== Salmo salar Adenylate kinase 2, mitochondrial (LOC106570014) ==

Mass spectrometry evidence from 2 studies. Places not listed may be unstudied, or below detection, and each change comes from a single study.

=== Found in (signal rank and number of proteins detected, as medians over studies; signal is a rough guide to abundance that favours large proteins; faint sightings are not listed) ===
- skin mucus [no. 470 of 860 (1 study)]
- pituitary gland [no. 5300 of 9400 (1 study)]
- telencephalon [no. 5400 of 9700 (1 study)]
- medulla oblongata [no. 6200 of 9100 (1 study)]